Mouse spleen proteome at 4 weeks compared with 1 week of age (1 to 445 of 2226)

Spleens from C57BL/6J mice of both sexes were compared at 1 and 4 weeks after birth by label-free data-independent acquisition mass spectrometry, after saline perfusion. The neonatal mouse spleen is a major site of red-cell and granulocyte production, while its lymphoid compartments fill with B and T cells over the following weeks.

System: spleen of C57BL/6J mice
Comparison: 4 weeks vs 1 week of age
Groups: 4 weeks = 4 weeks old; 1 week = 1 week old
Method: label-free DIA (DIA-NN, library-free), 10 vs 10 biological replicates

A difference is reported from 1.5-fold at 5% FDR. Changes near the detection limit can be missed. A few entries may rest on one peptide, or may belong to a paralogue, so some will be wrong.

Of 7895 proteins compared, 1350 were higher and 876 lower in “4 weeks” than in “1 week”.

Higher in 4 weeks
Serpina3k | 35-fold
Vcan | 28-fold
Ighd | 8.6-fold
Iglc2 | 8.5-fold
Zbp1 | 8-fold
Kmo | 7.6-fold
Nt5e | 7.4-fold
H2-Ab1 | 7.1-fold
H2-DMb2 | 7.1-fold
H2-Aa | 6.8-fold
Cd3e | 6.8-fold
Pyhin1 | 6.8-fold
P20040 H-2 class II histocompatibility antigen, E-Q beta chain | 6.7-fold
Plb1 | 6.5-fold
H2-Eb1 | 6.3-fold
Tmem243 | 6.3-fold
P06344 H-2 class II histocompatibility antigen, A-U beta chain | 6.2-fold
Cyp4f3 | 6.2-fold
S100a4 | 6.1-fold
Aldh5a1 | 6-fold
Prelp | 6-fold
Pax5 | 5.9-fold
Ighm | 5.8-fold
H2-DMa | 5.7-fold
Igkv8-27 | 5.6-fold
Ephx1 | 5.6-fold
Ifit3 | 5.6-fold
A1cf | 5.6-fold
Hsd11b1 | 5.6-fold
Lpar1 | 5.5-fold
Iglv1 | 5.5-fold
Cd74 | 5.5-fold
Cpm | 5.4-fold
H2-Q7 | 5.4-fold
Nol3 | 5.4-fold
Cyp4f14 | 5.3-fold
Iglc1 | 5.2-fold
Slfn1 | 5.2-fold
Speg | 5.1-fold
Cd79b | 5.1-fold
Gbp2 | 5-fold
Rdh12 | 5-fold
Gimap7 | 5-fold
Ifit1 | 5-fold
Epsti1 | 4.9-fold
Igkv9-124 | 4.9-fold
Igkv12-46 | 4.8-fold
Chst3 | 4.8-fold
Lck | 4.8-fold
Zap70 | 4.8-fold
Il4i1 | 4.8-fold
Ly6d | 4.7-fold
Gzma | 4.7-fold
Ms4a1 | 4.7-fold
Pacsin1 | 4.6-fold
Cd22 | 4.6-fold
Cd3g | 4.6-fold
Igkv14-111 | 4.6-fold
Sp100 | 4.5-fold
Bank1 | 4.5-fold
Dennd3 | 4.5-fold
Tab2 | 4.5-fold
Cd247 | 4.5-fold
Cd14 | 4.4-fold
Cd300lg | 4.4-fold
Igkv1-110 | 4.3-fold
Ces1c | 4.3-fold
Ifi203 | 4.2-fold
Ap5b1 | 4.2-fold
Cd79a | 4.2-fold
Cfap65 | 4.1-fold
Dpp4 | 4.1-fold
Serpina1d | 4.1-fold
Ptprcap | 4.1-fold
Acap1 | 4.1-fold
Bst1 | 4.1-fold
Ppm1m | 4.1-fold
Thy1 | 4.1-fold
Serpina1c | 4.1-fold
Tbc1d10c | 4.1-fold
Cd4 | 4-fold
H2-K1 | 4-fold
Hvcn1 | 4-fold
Trim34a | 4-fold
Cd40 | 4-fold
Slc6a4 | 4-fold
Plbd1 | 3.9-fold
Tap1 | 3.9-fold
Lpxn | 3.9-fold
Cd38 | 3.9-fold
Igkv2-109 | 3.9-fold
Tap2 | 3.9-fold
Mllt6 | 3.9-fold
Eif4a2 | 3.9-fold
Gsta3 | 3.9-fold
Oas1a | 3.9-fold
Gbp9 | 3.8-fold
Gimap8 | 3.8-fold
Iigp1 | 3.8-fold
Gbp6 | 3.8-fold
Tgtp2/Tgtp1 | 3.8-fold
Cmklr1 | 3.8-fold
Gbp3 | 3.8-fold
Naaa | 3.8-fold
Serpinb2 | 3.7-fold
Ptprc | 3.7-fold
Fcrla | 3.7-fold
Tapbp | 3.7-fold
Mzb1 | 3.7-fold
Cd37 | 3.7-fold
Ighv5-4 | 3.6-fold
Xdh | 3.6-fold
Ighv1-42 | 3.6-fold
Smagp | 3.6-fold
Phyhd1 | 3.6-fold
Rubcn | 3.6-fold
Retnlg | 3.6-fold
Igkv8-19 | 3.6-fold
Dgka | 3.6-fold
Ppt1 | 3.6-fold
Rel | 3.6-fold
Gvin1 | 3.5-fold
Slfn5 | 3.5-fold
Ighv6-5 | 3.5-fold
Slamf6 | 3.5-fold
Ganc | 3.5-fold
Pld4 | 3.5-fold
Ifi211 | 3.5-fold
Ly6a | 3.5-fold
Krt222 | 3.5-fold
Samhd1 | 3.5-fold
Sfn | 3.5-fold
Parp3 | 3.5-fold
Padi2 | 3.5-fold
H2-L | 3.4-fold
Mndal | 3.4-fold
Gstt1 | 3.4-fold
Gda | 3.4-fold
Igkc | 3.4-fold
Irf4 | 3.4-fold
Cd2 | 3.4-fold
Lsp1 | 3.4-fold
Cd99l2 | 3.4-fold
Cd300a | 3.4-fold
Coro6 | 3.4-fold
Alox15 | 3.4-fold
Gimap9 | 3.4-fold
Prkcb | 3.4-fold
Itgax | 3.3-fold
Stat4 | 3.3-fold
H2-Q4 | 3.3-fold
Ighv1-81 | 3.3-fold
Ctsh | 3.3-fold
Traf3ip3 | 3.3-fold
Ear6 | 3.3-fold
Tlr9 | 3.3-fold
P2ry13 | 3.3-fold
Igkv6-15 | 3.3-fold
Akr1c12 | 3.3-fold
Ighv1-62-2 | 3.3-fold
Stap1 | 3.3-fold
Coro1a | 3.3-fold
Ankrd6 | 3.3-fold
Stat1 | 3.3-fold
Or52z14 | 3.2-fold
Rhof | 3.2-fold
Rigi | 3.2-fold
Ighv7-3 | 3.2-fold
Il16 | 3.2-fold
Xaf1 | 3.2-fold
Syk | 3.2-fold
Sp140 | 3.2-fold
Elf4 | 3.2-fold
Pck1 | 3.2-fold
Fcgr1 | 3.2-fold
Coch | 3.2-fold
Agap2 | 3.1-fold
Grap | 3.1-fold
Psmb9 | 3.1-fold
Sting1 | 3.1-fold
Gngt2 | 3.1-fold
Nfatc1 | 3.1-fold
Igtp | 3.1-fold
Rassf2 | 3.1-fold
Cd180 | 3.1-fold

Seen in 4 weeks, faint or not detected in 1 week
Jchain | 10/10 replicates
Serpina5 | 10/10 replicates
Igha | 10/10 replicates
Gbp8 | 10/10 replicates
Fcer2 | 10/10 replicates
Ighv14-2 | 8/10 replicates
Fmo2 | 10/10 replicates
Akr1b7 | 10/10 replicates
Rab30 | 10/10 replicates
Trac | 10/10 replicates
Slc9a9 | 10/10 replicates
Ap1s3 | 10/10 replicates
C4bpa | 9/10 replicates
Mbl1 | 8/10 replicates
Ubl3 | 10/10 replicates
Igkv12-44 | 10/10 replicates
Dennd2d | 9/10 replicates
Pcp4 | 8/10 replicates
Ighv9-3 | 8/10 replicates
Serpinb8 | 10/10 replicates
Sh3bp2 | 10/10 replicates
Q3UE31 Uncharacterized protein KIAA0930 homolog | 10/10 replicates
Ctsw | 10/10 replicates
Orm1 | 10/10 replicates
Tdrp | 9/10 replicates
Tnfrsf13c | 10/10 replicates
Igkv16-104 | 9/10 replicates
Lrrk1 | 10/10 replicates
Plekha1 | 10/10 replicates
Slc9a7 | 10/10 replicates
Arhgap26 | 8/10 replicates
Dgke | 9/10 replicates
Snn | 10/10 replicates
Phf11b | 10/10 replicates
Sgce | 9/10 replicates
Cyp4f16 | 10/10 replicates
Nav1 | 8/10 replicates
Prkch | 10/10 replicates
Leprotl1 | 8/10 replicates
Chn2 | 9/10 replicates
Traf1 | 10/10 replicates
Ulk3 | 10/10 replicates
Rogdi | 8/10 replicates
C8b | 10/10 replicates
Rasal1 | 8/10 replicates
Art2b | 10/10 replicates
Trim30a | 8/10 replicates
St6gal1 | 10/10 replicates
Slc1a3 | 10/10 replicates
Mustn1 | 9/10 replicates
Fas | 9/10 replicates
Cd209d | 10/10 replicates
Igkv14-126 | 9/10 replicates
Slc2a6 | 10/10 replicates
Fxyd5 | 9/10 replicates

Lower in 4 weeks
Cstdc4 | 120-fold
Stfa1 | 91-fold
Stfa2 | 36-fold
Rap1gap | 10-fold
Wfs1 | 9-fold
Ptpn21 | 7.4-fold
Hbz | 6.3-fold
Olfm4 | 6.2-fold
Cebpe | 6.1-fold
Fbln2 | 5.9-fold
Slc1a4 | 5.8-fold
Dclk2 | 5.6-fold
H1-3 | 5.4-fold
Eln | 5.3-fold
Q9CX63 Protein IL-40 | 5.3-fold
Igf2bp3 | 4.1-fold
Tlcd4 | 3.9-fold
Slfn9 | 3.7-fold
Cyp2s1 | 3.7-fold
H1-1 | 3.7-fold
Pgm5 | 3.7-fold
Tmprss7 | 3.7-fold
Ighv5-9-1 | 3.5-fold
Icam4 | 3.5-fold
Asns | 3.5-fold
H1-5 | 3.5-fold
Synm | 3.4-fold
Nfasc | 3.4-fold
Cks1b | 3.4-fold
Rgcc | 3.3-fold
Ckap2 | 3.3-fold
R3hcc1l | 3.3-fold
Narf | 3.3-fold
Hemgn | 3.3-fold
Lmo2 | 3.2-fold
Kmt5c | 3.2-fold
Mfap2 | 3.2-fold
Cdkn2d | 3.2-fold
Gpsm2 | 3.2-fold
Kit | 3.1-fold
Nme4 | 3.1-fold
Dna2 | 3.1-fold
Ctsg | 3.1-fold
Afp | 3.1-fold
Gpc4 | 3.1-fold
Ephb1 | 3-fold
Cks2 | 3-fold
Fn1 | 3-fold
Pla2g4c | 3-fold
Fbxo5 | 3-fold
Myh10 | 3-fold
Klf1 | 3-fold
H1-4 | 3-fold
Tal1 | 3-fold
Pnpo | 3-fold
Kif23 | 3-fold
Cenpe | 3-fold
Rad51ap1 | 2.9-fold
Ltbp4 | 2.9-fold
Slc6a9 | 2.9-fold
Tspan33 | 2.9-fold
Ccna2 | 2.9-fold
Tmcc2 | 2.9-fold
Tk1 | 2.9-fold
Uhrf1 | 2.9-fold
Esco2 | 2.9-fold
Itih5 | 2.9-fold
Tfrc | 2.9-fold
Emilin2 | 2.9-fold
Phlpp2 | 2.9-fold
Grb10 | 2.9-fold
Gata1 | 2.9-fold
Mt2 | 2.8-fold
Mpo | 2.8-fold
Ube2c | 2.8-fold
Cdk1 | 2.8-fold
E2f2 | 2.8-fold
Pkhd1l1 | 2.8-fold
Hmcn1 | 2.8-fold
Btnl10 | 2.8-fold
Urod | 2.8-fold
Ahsp | 2.7-fold
Gfi1b | 2.7-fold
Tyms | 2.7-fold
Nusap1 | 2.7-fold
Cdkn3 | 2.7-fold
Rrm2 | 2.7-fold
Tacc3 | 2.7-fold
Rrm1 | 2.7-fold
Gstm5 | 2.7-fold
Spc24 | 2.7-fold
Psmb5 | 2.7-fold
Pclaf | 2.7-fold
Fcn2 | 2.7-fold
Fnbp1l | 2.7-fold
Ammecr1 | 2.7-fold
Tmem9 | 2.7-fold
Racgap1 | 2.7-fold
Atp7b | 2.6-fold
Dlgap5 | 2.6-fold
Fbn1 | 2.6-fold
Wdhd1 | 2.6-fold
Cpd | 2.6-fold
Neil3 | 2.6-fold
Atp1b2 | 2.6-fold
Nuf2 | 2.6-fold
Kif16b | 2.6-fold
Cdca2 | 2.6-fold
Cercam | 2.6-fold
Ltbp2 | 2.6-fold
P3h4 | 2.6-fold
Lig1 | 2.6-fold
Ctse | 2.6-fold
Chek2 | 2.6-fold
Plod2 | 2.6-fold
Mki67 | 2.6-fold
Sppl2b | 2.6-fold
Cldn13 | 2.6-fold
Cdk5rap1 | 2.6-fold
Pole | 2.6-fold
Nsl1 | 2.5-fold
Slc2a4 | 2.5-fold
Atxn7l3b | 2.5-fold
Maged2 | 2.5-fold
Pdia2 | 2.5-fold
Hmga2 | 2.5-fold
Alad | 2.5-fold
Sox6 | 2.5-fold
Top2a | 2.5-fold
Ccnd3 | 2.5-fold
Cdca8 | 2.5-fold
Kif2c | 2.5-fold
Kif4 | 2.5-fold
P10404 MLV-related proviral Env polyprotein | 2.5-fold
Ccnb1 | 2.5-fold
Igf1r | 2.5-fold
Pcna | 2.5-fold
Fam111a | 2.5-fold
Bub1b | 2.5-fold
Kif14 | 2.5-fold
Hmbs | 2.5-fold
Kif20a | 2.5-fold
H1-2 | 2.5-fold
Josd2 | 2.5-fold
Apoa4 | 2.5-fold
Incenp | 2.5-fold
Mt1 | 2.5-fold
Cenpf | 2.4-fold
Hmmr | 2.4-fold
Ces2c | 2.4-fold
H2bc26/H2bu2 | 2.4-fold
Cdca5 | 2.4-fold
Dnmt1 | 2.4-fold
Otud5 | 2.4-fold
Orc6 | 2.4-fold
Hebp1 | 2.4-fold
Fanci | 2.4-fold
Prc1 | 2.4-fold
Loxl1 | 2.4-fold
Chaf1b | 2.4-fold
Ncapg2 | 2.4-fold
Ces2g | 2.4-fold
Asf1b | 2.4-fold
Adgrg1 | 2.4-fold
Dut | 2.4-fold
Kif11 | 2.4-fold
Fv4 | 2.4-fold
Kif15 | 2.4-fold
Slc22a4 | 2.4-fold
Knstrn | 2.4-fold
Cep76 | 2.3-fold
Pole2 | 2.3-fold
Ect2 | 2.3-fold
Ppm1l | 2.3-fold
Ncapd2 | 2.3-fold
Tspan8 | 2.3-fold
Klhdc2 | 2.3-fold
Prim1 | 2.3-fold
Nudt19 | 2.3-fold
Ccdc71l | 2.3-fold
Fam241a | 2.3-fold
Orc1 | 2.3-fold
Pir | 2.3-fold
Fbln1 | 2.3-fold
Fkbp10 | 2.3-fold

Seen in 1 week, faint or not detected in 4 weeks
Cstdc5 | 10/10 replicates
Stfa3 | 10/10 replicates
Agtr2 | 10/10 replicates
Rev1 | 9/10 replicates
Csta2 | 10/10 replicates
Syngr1 | 9/10 replicates
Crabp1 | 10/10 replicates
Zc3hav1l | 9/10 replicates
Mest | 10/10 replicates
Gkap1 | 9/10 replicates
Slc20a1 | 9/10 replicates
Zcchc3 | 10/10 replicates
Fbxw8 | 9/10 replicates
Mospd1 | 9/10 replicates
Coro2b | 8/10 replicates
Itga11 | 8/10 replicates
Igfbp3 | 8/10 replicates
Igf2 | 10/10 replicates
Megf6 | 10/10 replicates
Igfbp2 | 10/10 replicates

Lymphocyte and antigen-presentation proteins rise, including MHC class II chains, CD3 epsilon, Pax5, the low-affinity IgE receptor CD23 (Fcer2) and IgD and IgM heavy chains. Proteins of neonatal myelopoiesis and erythropoiesis fall, such as the stefins, Olfm4, Cebpe, embryonic zeta-globin and Icam4. Together these changes reflect the shift in splenic cell composition from blood-forming to immune tissue.